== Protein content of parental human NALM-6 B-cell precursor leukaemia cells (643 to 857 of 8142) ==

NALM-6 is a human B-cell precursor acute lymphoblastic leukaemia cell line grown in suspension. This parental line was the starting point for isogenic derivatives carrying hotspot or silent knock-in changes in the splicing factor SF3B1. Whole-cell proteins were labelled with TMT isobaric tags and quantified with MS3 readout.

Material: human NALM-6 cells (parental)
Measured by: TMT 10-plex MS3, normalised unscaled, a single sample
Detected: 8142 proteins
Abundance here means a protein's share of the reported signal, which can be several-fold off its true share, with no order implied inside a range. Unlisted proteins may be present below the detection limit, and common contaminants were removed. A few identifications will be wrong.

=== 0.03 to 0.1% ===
ABCF2, ATP-binding cassette sub-family F member 2 [Q9UG63]
ACTR2, Actin-related protein 2 [P61160]
ADK, Adenosine kinase [P55263]
AGL, Glycogen debranching enzyme [P35573]
AHSA1, Activator of 90 kDa heat shock protein ATPase homolog 1 [O95433]
AKR1A1, Aldo-keto reductase family 1 member A1 [P14550]
ALDH9A1, 4-trimethylaminobutyraldehyde dehydrogenase [P49189]
ANP32E, Acidic leucine-rich nuclear phosphoprotein 32 family member E [Q9BTT0]
AP3D1, AP-3 complex subunit delta-1 [O14617]
ARFGEF1, Brefeldin A-inhibited guanine nucleotide-exchange protein 1 [Q9Y6D6]
ARHGDIA, Rho GDP-dissociation inhibitor 1 [P52565]
ARHGEF6, Rho guanine nucleotide exchange factor 6 [Q15052]
ATP6V1A, V-type proton ATPase catalytic subunit A [P38606]
ATRX, Transcriptional regulator ATRX [P46100]
BMS1, Ribosome biogenesis protein BMS1 homolog [Q14692]
BZW2, eIF5-mimic protein 1 [Q9Y6E2]
CALU, Calumenin [O43852]
CCAR1, Cell division cycle and apoptosis regulator protein 1 [Q8IX12]
CDK1, Cyclin-dependent kinase 1 [P06493]
CDV3, Protein CDV3 homolog [Q9UKY7]
CHAMP1, Chromosome alignment-maintaining phosphoprotein 1 [Q96JM3]
CHD1, Chromodomain-helicase-DNA-binding protein 1 [O14646]
CHERP, Calcium homeostasis endoplasmic reticulum protein [Q8IWX8]
CHORDC1, Cysteine and histidine-rich domain-containing protein 1 [Q9UHD1]
CIT, Citron Rho-interacting kinase [O14578]
CSK, Tyrosine-protein kinase CSK [P41240]
CUL2, Cullin-2 [Q13617]
CUL4A, Cullin-4A [Q13619]
DAZAP1, DAZ-associated protein 1 [Q96EP5]
DCK, Deoxycytidine kinase [P27707]
DHX8, ATP-dependent RNA helicase DHX8 [Q14562]
DIDO1, Death-inducer obliterator 1 [Q9BTC0]
DIS3, Exosome complex exonuclease RRP44 [Q9Y2L1]
DLAT, Dihydrolipoyllysine-residue acetyltransferase component of pyruvate dehydrogenase complex, mitochondrial [P10515]
DNAJA1, DnaJ homolog subfamily A member 1 [P31689]
DOCK2, Dedicator of cytokinesis protein 2 [Q92608]
DPP3, Dipeptidyl peptidase 3 [Q9NY33]
EDC4, Enhancer of mRNA-decapping protein 4 [Q6P2E9]
EEF1B2, Elongation factor 1-beta [P24534]
EHBP1L1, EH domain-binding protein 1-like protein 1 [Q8N3D4]
EIF2S1, Eukaryotic translation initiation factor 2 subunit 1 [P05198]
EIF3H, Eukaryotic translation initiation factor 3 subunit H [O15372]
EPS15, Epidermal growth factor receptor substrate 15 [P42566]
ERH, Enhancer of rudimentary homolog [P84090]
ESYT1, Extended synaptotagmin-1 [Q9BSJ8]
ETF1, Eukaryotic peptide chain release factor subunit 1 [P62495]
ETFA, Electron transfer flavoprotein subunit alpha, mitochondrial [P13804]
FEN1, Flap endonuclease 1 [P39748]
GBE1, 1,4-alpha-glucan-branching enzyme [Q04446]
GBF1, Golgi-specific brefeldin A-resistance guanine nucleotide exchange factor 1 [Q92538]
GFM1, Elongation factor G, mitochondrial [Q96RP9]
GRIPAP1, GRIP1-associated protein 1 [Q4V328]
GTPBP4, GTP-binding protein 4 [Q9BZE4]
HIST1H1D, histone cluster 1 H1 family member d [GENCDS_ENST00000244534.6]
HMGN5, High mobility group nucleosome-binding domain-containing protein 5 [P82970]
HNRNPAB, Heterogeneous nuclear ribonucleoprotein A/B [Q99729]
HNRNPH2, Heterogeneous nuclear ribonucleoprotein H2 [P55795]
HPRT1, Hypoxanthine-guanine phosphoribosyltransferase [P00492]
HSPB1, Heat shock protein beta-1 [P04792]
IGF2BP3, Insulin-like growth factor 2 mRNA-binding protein 3 [O00425]
IGF2R, Cation-independent mannose-6-phosphate receptor [P11717]
KIFC1, Kinesin-like protein KIFC1 [Q9BW19]
KNL1, Outer kinetochore KNL1 complex subunit KNL1 [Q8NG31]
KRT8, Keratin, type II cytoskeletal 8 [P05787]
LARP7, La-related protein 7 [Q4G0J3]
LIG1, DNA ligase 1 [P18858]
LMAN1, Protein ERGIC-53 [P49257]
MTA1, Metastasis-associated protein MTA1 [Q13330]
NDUFS1, NADH-ubiquinone oxidoreductase 75 kDa subunit, mitochondrial [P28331]
NIPBL, Nipped-B-like protein [Q6KC79]
NMT1, Glycylpeptide N-tetradecanoyltransferase 1 [P30419]
NOP14, Nucleolar protein 14 [P78316]
NUP107, Nuclear pore complex protein Nup107 [P57740]
NUP133, Nuclear pore complex protein Nup133 [Q8WUM0]
OGT, UDP-N-acetylglucosamine--peptide N-acetylglucosaminyltransferase 110 kDa subunit [O15294]
OSBP, Oxysterol-binding protein 1 [P22059]
OSBPL8, Oxysterol-binding protein-related protein 8 [Q9BZF1]
PHB, prohibitin [GENCDS_ENST00000614445.4]
PHF3, PHD finger protein 3 [Q92576]
PIK3CD, Phosphatidylinositol 4,5-bisphosphate 3-kinase catalytic subunit delta isoform [O00329]
PITRM1, Presequence protease, mitochondrial [Q5JRX3]
PLAA, Phospholipase A-2-activating protein [Q9Y263]
PLIN3, Perilipin-3 [O60664]
POGZ, Pogo transposable element with ZNF domain [Q7Z3K3]
POLA1, DNA polymerase alpha catalytic subunit [P09884]
PPAT, Amidophosphoribosyltransferase [Q06203]
PPID, Peptidyl-prolyl cis-trans isomerase D [Q08752]
PRMT5, Protein arginine N-methyltransferase 5 [O14744]
PRRC2A, Protein PRRC2A [P48634]
PSMA1, Proteasome subunit alpha type-1 [P25786]
PSMA3, Proteasome subunit alpha type-3 [P25788]
PSMA6, Proteasome subunit alpha type-6 [P60900]
PSMA7, Proteasome subunit alpha type-7 [O14818]
PSMC4, 26S proteasome regulatory subunit 6B [P43686]
PSMC6, 26S proteasome regulatory subunit 10B [P62333]
PSMD13, 26S proteasome non-ATPase regulatory subunit 13 [Q9UNM6]
PTPN1, Tyrosine-protein phosphatase non-receptor type 1 [P18031]
PUM3, Pumilio homolog 3 [Q15397]
RAB10, Ras-related protein Rab-10 [P61026]
RAB11A, Ras-related protein Rab-11A [P62491]
RAB1A, Ras-related protein Rab-1A [P62820]
RAB5C, Ras-related protein Rab-5C [P51148]
RAB7A, Ras-related protein Rab-7a [P51149]
RABEP1, Rab GTPase-binding effector protein 1 [Q15276]
RABGAP1, Rab GTPase-activating protein 1 [Q9Y3P9]
RALY, RNA-binding protein Raly [Q9UKM9]
RAP1GDS1, Rap1 GTPase-GDP dissociation stimulator 1 [P52306]
RBM14, RNA-binding protein 14 [Q96PK6]
RCC1, Regulator of chromosome condensation [P18754]
RPL30, Large ribosomal subunit protein eL30 [P62888]
RPL35A, Large ribosomal subunit protein eL33 [P18077]
RPL8, Large ribosomal subunit protein uL2 [P62917]
RPN2, Dolichyl-diphosphooligosaccharide--protein glycosyltransferase subunit 2 [P04844]
RPS12, Small ribosomal subunit protein eS12 [P25398]
RPS15, Small ribosomal subunit protein uS19 [P62841]
RPS16, Small ribosomal subunit protein uS9 [P62249]
RPS18, Small ribosomal subunit protein uS13 [P62269]
SMS, Spermine synthase [P52788]
SNRPA, U1 small nuclear ribonucleoprotein A [P09012]
SNX2, Sorting nexin-2 [O60749]
SNX5, Sorting nexin-5 [Q9Y5X3]
SPAG9, C-Jun-amino-terminal kinase-interacting protein 4 [O60271]
SPEN, Msx2-interacting protein [Q96T58]
STAT1, Signal transducer and activator of transcription 1-alpha/beta [P42224]
SUGT1, Protein SGT1 homolog [Q9Y2Z0]
TBCA, Tubulin-specific chaperone A [O75347]
TIMM44, Mitochondrial import inner membrane translocase subunit TIM44 [O43615]
TNPO1, Transportin-1 [Q92973]
TPT1, Translationally-controlled tumor protein [P13693]
TPX2, Targeting protein for Xklp2 [Q9ULW0]
TRA2B, Transformer-2 protein homolog beta [P62995]
TRIP12, E3 ubiquitin-protein ligase TRIP12 [Q14669]
TRMT10C, tRNA methyltransferase 10 homolog C [Q7L0Y3]
TXNDC5, Thioredoxin domain-containing protein 5 [Q8NBS9]
U2AF1L5, U2 small nuclear RNA auxiliary factor 1 like 5 [GENCDS_ENST00000610664.4]
UBE2O, (E3-independent) E2 ubiquitin-conjugating enzyme [Q9C0C9]
UHRF1, E3 ubiquitin-protein ligase UHRF1 [Q96T88]
USP11, Ubiquitin carboxyl-terminal hydrolase 11 [P51784]
USP24, Ubiquitin carboxyl-terminal hydrolase 24 [Q9UPU5]
UTP14A, U3 small nucleolar RNA-associated protein 14 homolog A [Q9BVJ6]
VWA8, von Willebrand factor A domain-containing protein 8 [A3KMH1]
WASHC2C, WASH complex subunit 2C [Q9Y4E1]
XPOT, Exportin-T [O43592]
YWHAB, 14-3-3 protein beta/alpha [P31946]

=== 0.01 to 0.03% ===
AC245033.1 [GENCDS_ENST00000562833.2]
ACADM, Medium-chain specific acyl-CoA dehydrogenase, mitochondrial [P11310]
ALDH4A1, Delta-1-pyrroline-5-carboxylate dehydrogenase, mitochondrial [P30038]
ALYREF, THO complex subunit 4 [Q86V81]
ANKHD1-EIF4EBP3, ANKHD1-EIF4EBP3 readthrough [GENCDS_ENST00000532219.5]
ANXA2, Annexin A2 [P07355]
APEH, Acylamino-acid-releasing enzyme [P13798]
AQR, RNA helicase aquarius [O60306]
ATP5PD, ATP synthase peripheral stalk subunit d, mitochondrial [O75947]
ATP6V1C1, V-type proton ATPase subunit C 1 [P21283]
BZW1, eIF5-mimic protein 2 [Q7L1Q6]
CEBPZ, CCAAT/enhancer-binding protein zeta [Q03701]
CNDP2, Cytosolic non-specific dipeptidase [Q96KP4]
CPSF1, Cleavage and polyadenylation specificity factor subunit 1 [Q10570]
CTCF, Transcriptional repressor CTCF [P49711]
DDX6, Probable ATP-dependent RNA helicase DDX6 [P26196]
DHX16, Pre-mRNA-splicing factor ATP-dependent RNA helicase DHX16 [O60231]
DNAJA2, DnaJ homolog subfamily A member 2 [O60884]
DYNC1LI1, Cytoplasmic dynein 1 light intermediate chain 1 [Q9Y6G9]
EIF2S3, Eukaryotic translation initiation factor 2 subunit 3 [P41091]
EIF3M, Eukaryotic translation initiation factor 3 subunit M [Q7L2H7]
FKBP15, FK506-binding protein 15 [Q5T1M5]
FTSJ3, pre-rRNA 2'-O-ribose RNA methyltransferase FTSJ3 [Q8IY81]
GMFG, Glia maturation factor gamma [O60234]
GNAI2, Guanine nucleotide-binding protein G(i) subunit alpha-2 [P04899]
GNB1, Guanine nucleotide-binding protein G(I)/G(S)/G(T) subunit beta-1 [P62873]
HMGN1, Non-histone chromosomal protein HMG-14 [P05114]
KIF2C, Kinesin-like protein KIF2C [Q99661]
LMNA, Prelamin-A/C [P02545]
LRRC59, Leucine-rich repeat-containing protein 59 [Q96AG4]
MAPK1, Mitogen-activated protein kinase 1 [P28482]
ME2, NAD-dependent malic enzyme, mitochondrial [P23368]
NAPA, Alpha-soluble NSF attachment protein [P54920]
NUFIP2, FMR1-interacting protein NUFIP2 [Q7Z417]
NUP155, Nuclear pore complex protein Nup155 [O75694]
NUP160, Nuclear pore complex protein Nup160 [Q12769]
OGDH, 2-oxoglutarate dehydrogenase complex component E1 [Q02218]
PACSIN2, Protein kinase C and casein kinase substrate in neurons protein 2 [Q9UNF0]
PAFAH1B1, Platelet-activating factor acetylhydrolase IB subunit beta [P43034]
PAG1, Phosphoprotein associated with glycosphingolipid-enriched microdomains 1 [Q9NWQ8]
PARK7, Parkinson disease protein 7 [Q99497]
PDHA1, Pyruvate dehydrogenase E1 component subunit alpha, somatic form, mitochondrial [P08559]
PDHB, Pyruvate dehydrogenase E1 component subunit beta, mitochondrial [P11177]
PEBP1, Phosphatidylethanolamine-binding protein 1 [P30086]
PHIP, PH-interacting protein [Q8WWQ0]
PTGES3, Prostaglandin E synthase 3 [Q15185]
PUS7, Pseudouridylate synthase 7 homolog [Q96PZ0]
RAD23B, UV excision repair protein RAD23 homolog B [P54727]
RBBP6, E3 ubiquitin-protein ligase RBBP6 [Q7Z6E9]
RBM10, RNA binding motif protein 10 [GENCDS_ENST00000329236.8]
RBM39, RNA-binding protein 39 [Q14498]
RNF20, E3 ubiquitin-protein ligase BRE1A [Q5VTR2]
RPL18, Large ribosomal subunit protein eL18 [Q07020]
RPL19, Large ribosomal subunit protein eL19 [P84098]
RRM2, Ribonucleoside-diphosphate reductase subunit M2 [P31350]
RTRAF, RNA transcription, translation and transport factor protein [Q9Y224]
SACS, Sacsin [Q9NZJ4]
SEC63, Translocation protein SEC63 homolog [Q9UGP8]
SF1, Splicing factor 1 [Q15637]
SOD1, Superoxide dismutase [Cu-Zn] [P00441]
STRAP, Serine-threonine kinase receptor-associated protein [Q9Y3F4]
TACC3, Transforming acidic coiled-coil-containing protein 3 [Q9Y6A5]
THUMPD1, THUMP domain-containing protein 1 [Q9NXG2]
TPD52L2, Tumor protein D54 [O43399]
TRIM25, E3 ubiquitin/ISG15 ligase TRIM25 [Q14258]
UQCRC2, Cytochrome b-c1 complex subunit 2, mitochondrial [P22695]
URB1, Nucleolar pre-ribosomal-associated protein 1 [O60287]
VAV1, Proto-oncogene vav [P15498]
ZC3H15, Zinc finger CCCH domain-containing protein 15 [Q8WU90]
ZFR, Zinc finger RNA-binding protein [Q96KR1]
ZMYM2, Zinc finger MYM-type protein 2 [Q9UBW7]